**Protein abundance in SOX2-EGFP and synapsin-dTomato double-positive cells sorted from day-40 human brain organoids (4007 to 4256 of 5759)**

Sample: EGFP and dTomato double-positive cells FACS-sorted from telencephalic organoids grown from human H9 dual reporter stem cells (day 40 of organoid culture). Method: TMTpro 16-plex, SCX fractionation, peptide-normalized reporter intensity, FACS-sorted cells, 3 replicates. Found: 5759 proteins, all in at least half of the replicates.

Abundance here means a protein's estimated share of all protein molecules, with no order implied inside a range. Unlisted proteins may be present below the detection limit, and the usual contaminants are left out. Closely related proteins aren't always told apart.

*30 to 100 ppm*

| Symbol | Description |
| --- | --- |
| ACTR8 | Actin-related protein 8 |
| ADGRG1 | Adhesion G-protein coupled receptor G1 |
| AFG2A | ATPase family gene 2 protein homolog A |
| ANKRD50 | Ankyrin repeat domain-containing protein 50 |
| ANKRD54 | Ankyrin repeat domain-containing protein 54 |
| ANKS1A | Ankyrin repeat and SAM domain-containing protein 1A |
| ANKZF1 | tRNA endonuclease ANKZF1 |
| APAF1 | Apoptotic protease-activating factor 1 |
| APPL2 | DCC-interacting protein 13-beta |
| APTX | Aprataxin |
| ARHGAP5 | Rho GTPase-activating protein 5 |
| ARVCF | Splicing regulator ARVCF |
| ARX | Homeobox protein ARX |
| ASCC1 | Activating signal cointegrator 1 complex subunit 1 |
| ATG7 | Ubiquitin-like modifier-activating enzyme ATG7 |
| ATN1 | Atrophin-1 |
| ATP8A1 | Phospholipid-transporting ATPase IA |
| ATPAF1 | ATP synthase mitochondrial F1 complex assembly factor 1 |
| BDH1 | D-beta-hydroxybutyrate dehydrogenase, mitochondrial |
| BRPF1 | Peregrin |
| C17orf75 | Protein Njmu-R1 |
| C2CD5 | C2 domain-containing protein 5 |
| CACTIN | Splicing factor Cactin |
| CADM3 | Cell adhesion molecule 3 |
| CAMK2B | Calcium/calmodulin-dependent protein kinase type II subunit beta |
| CAPN5 | Calpain-5 |
| CCDC167 | Coiled-coil domain-containing protein 167 |
| CCDC177 | Coiled-coil domain-containing protein 177 |
| CCDC92 | Coiled-coil domain-containing protein 92 |
| CCNL1 | Cyclin-L1 |
| CDCA5 | Sororin |
| CDK19 | Cyclin-dependent kinase 19 |
| CERT1 | Ceramide transfer protein |
| CHD8 | Chromodomain-helicase-DNA-binding protein 8 |
| COG1 | Conserved oligomeric Golgi complex subunit 1 |
| COPRS | Coordinator of PRMT5 and differentiation stimulator |
| CPNE4 | Copine-4 |
| CROCC | Rootletin |
| CUSTOS | Protein CUSTOS |
| DAB2IP | Disabled homolog 2-interacting protein |
| DCAF5 | DDB1- and CUL4-associated factor 5 |
| DDX10 | Probable ATP-dependent RNA helicase DDX10 |
| DDX52 | Probable ATP-dependent RNA helicase DDX52 |
| DENND11 | DENN domain-containing protein 11 |
| DGLUCY | D-glutamate cyclase, mitochondrial |
| DHODH | Dihydroorotate dehydrogenase (quinone), mitochondrial |
| DHRS11 | Dehydrogenase/reductase SDR family member 11 |
| DHX40 | Probable ATP-dependent RNA helicase DHX40 |
| DMRTA2 | Doublesex- and mab-3-related transcription factor A2 |
| DMXL2 | DmX-like protein 2 |
| DNAAF5 | Dynein axonemal assembly factor 5 |
| DNAJC13 | DnaJ homolog subfamily C member 13 |
| DNM3 | Dynamin-3 |
| DPF1 | Zinc finger protein neuro-d4 |
| EIF4ENIF1 | Eukaryotic translation initiation factor 4E transporter |
| ELP4 | Elongator complex protein 4 |
| EMC7 | Endoplasmic reticulum membrane protein complex subunit 7 |
| ENDOG | Endonuclease G, mitochondrial |
| EPDR1 | Mammalian ependymin-related protein 1 |
| FAM110B | Protein FAM110B |
| FAM241B | Protein FAM241B |
| FBLN1 | Fibulin-1 |
| FBXL20 | F-box/LRR-repeat protein 20 |
| FBXO11 | F-box only protein 11 |
| FBXW11 | F-box/WD repeat-containing protein 11 |
| FIZ1 | Flt3-interacting zinc finger protein 1 |
| FRMD4A | FERM domain-containing protein 4A |
| FSAF1 | 40S small subunit processome assembly factor 1 |
| FUCA2 | Plasma alpha-L-fucosidase |
| FYN | Tyrosine-protein kinase Fyn |
| GALK2 | N-acetylgalactosamine kinase |
| GALNT1 | Polypeptide N-acetylgalactosaminyltransferase 1 |
| GATB | Glutamyl-tRNA(Gln) amidotransferase subunit B, mitochondrial |
| GEMIN2 | Gem-associated protein 2 |
| GFER | FAD-linked sulfhydryl oxidase ALR |
| GLE1 | mRNA export factor GLE1 |
| GMEB1 | Glucocorticoid modulatory element-binding protein 1 |
| GNE | Bifunctional UDP-N-acetylglucosamine 2-epimerase/N-acetylmannosamine kinase |
| GNPAT | Dihydroxyacetone phosphate acyltransferase |
| GOLGA7 | Golgin subfamily A member 7 |
| GOLPH3L | Golgi phosphoprotein 3-like |
| GPATCH1 | G patch domain-containing protein 1 |
| GPC2 | Glypican-2 |
| GRAMD1A | Protein Aster-A |
| GRAMD4 | GRAM domain-containing protein 4 |
| GRK2 | Beta-adrenergic receptor kinase 1 |
| GSTT1 | Glutathione S-transferase theta-1 |
| GTF3A | Transcription factor IIIA |
| GTPBP10 | GTP-binding protein 10 |
| GULP1 | PTB domain-containing engulfment adapter protein 1 |
| HECTD1 | E3 ubiquitin-protein ligase HECTD1 |
| HECTD3 | E3 ubiquitin-protein ligase HECTD3 |
| HERC4 | Probable E3 ubiquitin-protein ligase HERC4 |
| HIF1AN | Hypoxia-inducible factor 1-alpha inhibitor |
| HLTF | Helicase-like transcription factor |
| HSPBAP1 | HSPB1-associated protein 1 |
| IBA57 | Iron-sulfur cluster assembly factor IBA57, mitochondrial |
| IDUA | Alpha-L-iduronidase |
| IFT81 | Intraflagellar transport protein 81 homolog |
| IKBIP | Inhibitor of nuclear factor kappa-B kinase-interacting protein |
| IMPACT | Protein IMPACT |
| INO80E | INO80 complex subunit E |
| INTS1 | Integrator complex subunit 1 |
| INTS5 | Integrator complex subunit 5 |
| IRF2BP2 | Interferon regulatory factor 2-binding protein 2 |
| ITGAV | Integrin alpha-V |
| ITPRIP | Inositol 1,4,5-trisphosphate receptor-interacting protein |
| JAM3 | Junctional adhesion molecule C |
| KAT5 | Histone acetyltransferase KAT5 |
| KDM3A | Lysine-specific demethylase 3A |
| KLF12 | Krueppel-like factor 12 |
| KLHL25 | Kelch-like protein 25 |
| KMT2A | Histone-lysine N-methyltransferase 2A |
| KRI1 | Protein KRI1 homolog |
| KTI12 | Protein KTI12 homolog |
| LARP4B | La-related protein 4B |
| LCOR | Ligand-dependent corepressor |
| LIN28A | Protein lin-28 homolog A |
| LYRM9 | LYR motif-containing protein 9 |
| LZTS1 | Leucine zipper putative tumor suppressor 1 |
| MAEA | E3 ubiquitin-protein transferase MAEA |
| MAGI1 | Membrane-associated guanylate kinase, WW and PDZ domain-containing protein 1 |
| MAP3K7 | Mitogen-activated protein kinase kinase kinase 7 |
| MARK1 | Serine/threonine-protein kinase MARK1 |
| MAU2 | MAU2 chromatid cohesion factor homolog |
| MCRS1 | Microspherule protein 1 |
| MECR | Enoyl-[acyl-carrier-protein] reductase, mitochondrial |
| MED16 | Mediator of RNA polymerase II transcription subunit 16 |
| MEX3B | RNA-binding protein MEX3B |
| MICALL1 | MICAL-like protein 1 |
| MON2 | Protein MON2 homolog |
| MPV17 | Mitochondrial inner membrane protein Mpv17 |
| MTARC1 | Mitochondrial amidoxime-reducing component 1 |
| MTCL2 | Microtubule cross-linking factor 2 |
| MTMR6 | Phosphatidylinositol-3,5-bisphosphate 3-phosphatase MTMR6 |
| NAA25 | N-alpha-acetyltransferase 25, NatB auxiliary subunit |
| NAA30 | N-alpha-acetyltransferase 30 |
| NECAP2 | Adaptin ear-binding coat-associated protein 2 |
| NGDN | Neuroguidin |
| NKIRAS1 | NF-kappa-B inhibitor-interacting Ras-like protein 1 |
| NR2F1 | COUP transcription factor 1 |
| NT5DC1 | 5'-nucleotidase domain-containing protein 1 |
| NUDT12 | NAD-capped RNA hydrolase NUDT12 |
| NUDT19 | Acyl-coenzyme A diphosphatase NUDT19 |
| ORC4 | Origin recognition complex subunit 4 |
| OSBPL11 | Oxysterol-binding protein-related protein 11 |
| OSTM1 | Osteopetrosis-associated transmembrane protein 1 |
| OVCA2 | Esterase OVCA2 |
| PARG | Poly(ADP-ribose) glycohydrolase |
| PCM1 | Pericentriolar material 1 protein |
| PFKFB2 | 6-phosphofructo-2-kinase/fructose-2,6-bisphosphatase 2 |
| PGGT1B | Geranylgeranyl transferase type-1 subunit beta |
| PI4KB | Phosphatidylinositol 4-kinase beta |
| PIAS4 | E3 SUMO-protein ligase PIAS4 |
| PLA2G15 | Lysosomal phospholipase A and acyltransferase |
| PLCB1 | 1-phosphatidylinositol 4,5-bisphosphate phosphodiesterase beta-1 |
| PLPP3 | Phospholipid phosphatase 3 |
| PMF1 | Polyamine-modulated factor 1 |
| POGLUT2 | Protein O-glucosyltransferase 2 |
| POLA1 | DNA polymerase alpha catalytic subunit |
| POLR1F | DNA-directed RNA polymerase I subunit RPA43 |
| POLR3C | DNA-directed RNA polymerase III subunit RPC3 |
| POLR3F | DNA-directed RNA polymerase III subunit RPC6 |
| PREX1 | Phosphatidylinositol 3,4,5-trisphosphate-dependent Rac exchanger 1 protein |
| PRKAA2 | 5'-AMP-activated protein kinase catalytic subunit alpha-2 |
| PRMT2 | Protein arginine N-methyltransferase 2 |
| PRPS2 | Ribose-phosphate pyrophosphokinase 2 |
| PTN | Pleiotrophin |
| PXYLP1 | 2-phosphoxylose phosphatase 1 |
| PYGO2 | Pygopus homolog 2 |
| QRSL1 | Glutamyl-tRNA(Gln) amidotransferase subunit A, mitochondrial |
| RAB9A | Ras-related protein Rab-9A |
| RANGRF | Ran guanine nucleotide release factor |
| RBM18 | Probable RNA-binding protein 18 |
| RBM4B | RNA-binding protein 4B |
| REEP2 | Receptor expression-enhancing protein 2 |
| RNF121 | E3 ubiquitin ligase RNF121 |
| RNF13 | E3 ubiquitin-protein ligase RNF13 |
| RPP40 | Ribonuclease P protein subunit p40 |
| RRM2 | Ribonucleoside-diphosphate reductase subunit M2 |
| SBF1 | Myotubularin-related protein 5 |
| SCAPER | S phase cyclin A-associated protein in the endoplasmic reticulum |
| SCFD2 | Sec1 family domain-containing protein 2 |
| SCO1 | Protein SCO1 homolog, mitochondrial |
| SCRN3 | Secernin-3 |
| SCRT2 | Transcriptional repressor scratch 2 |
| SDE2 | Splicing regulator SDE2 |
| SETD1A | Histone-lysine N-methyltransferase SETD1A |
| SFRP1 | Secreted frizzled-related protein 1 |
| SFXN4 | Sideroflexin-4 |
| SHOC2 | Leucine-rich repeat protein SHOC-2 |
| SLC35E1 | Solute carrier family 35 member E1 |
| SLC7A5 | Large neutral amino acids transporter small subunit 1 |
| SLMAP | Sarcolemmal membrane-associated protein |
| SMG8 | Nonsense-mediated mRNA decay factor SMG8 |
| SMPD1 | Sphingomyelin phosphodiesterase |
| SNX24 | Sorting nexin-24 |
| SNX9 | Sorting nexin-9 |
| SOX12 | Transcription factor SOX-12 |
| SPART | Spartin |
| SPRYD7 | SPRY domain-containing protein 7 |
| SRFBP1 | Serum response factor-binding protein 1 |
| STAT3 | Signal transducer and activator of transcription 3 |
| STAT5B | Signal transducer and activator of transcription 5B |
| STON2 | Stonin-2 |
| STX17 | Syntaxin-17 |
| SUPT7L | STAGA complex 65 subunit gamma |
| TACO1 | Translational activator of cytochrome c oxidase 1 |
| TASOR | Protein TASOR |
| TATDN3 | Deoxyribonuclease TATDN3 |
| TBC1D23 | TBC1 domain family member 23 |
| TBC1D5 | TBC1 domain family member 5 |
| TBCK | TBC domain-containing protein kinase-like protein |
| TCF12 | Transcription factor 12 |
| TCF4 | Transcription factor 4 |
| TDRKH | Tudor and KH domain-containing protein |
| THG1L | Probable tRNA(His) guanylyltransferase |
| THTPA | Thiamine-triphosphatase |
| TK1 | Thymidine kinase, cytosolic |
| TMTC4 | Protein O-mannosyl-transferase TMTC4 |
| TOM1 | Target of Myb1 membrane trafficking protein |
| TOMM40L | Mitochondrial import receptor subunit TOM40B |
| TRAPPC13 | Trafficking protein particle complex subunit 13 |
| TRAPPC8 | Trafficking protein particle complex subunit 8 |
| TRIM13 | E3 ubiquitin-protein ligase TRIM13 |
| TRIM65 | E3 ubiquitin-protein ligase TRIM65 |
| TSC1 | Hamartin |
| TSC2 | Tuberin |
| UCKL1 | Uridine-cytidine kinase-like 1 |
| USP8 | Ubiquitin carboxyl-terminal hydrolase 8 |
| UTP23 | rRNA-processing protein UTP23 homolog |
| VAV2 | Guanine nucleotide exchange factor VAV2 |
| VPS26C | Vacuolar protein sorting-associated protein 26C |
| VPS37B | Vacuolar protein sorting-associated protein 37B |
| VPS39 | Vam6/Vps39-like protein |
| VRK3 | Serine/threonine-protein kinase VRK3 |
| WASHC5 | WASH complex subunit 5 |
| WDR7 | WD repeat-containing protein 7 |
| YRDC | Threonylcarbamoyl-AMP synthase |
| ZC3H6 | Zinc finger CCCH domain-containing protein 6 |
| ZEB2 | Zinc finger E-box-binding homeobox 2 |
| ZGPAT | Zinc finger CCCH-type with G patch domain-containing protein |
| ZMIZ1 | Zinc finger MIZ domain-containing protein 1 |
| ZNF280C | Zinc finger protein 280C |
| ZNF318 | Zinc finger protein 318 |
| ZNF362 | Zinc finger protein 362 |
| ZNF48 | Zinc finger protein 48 |
| ZNF668 | Zinc finger protein 668 |
| ZNF711 | Zinc finger protein 711 |
| ZNF865 | Zinc finger protein 865 |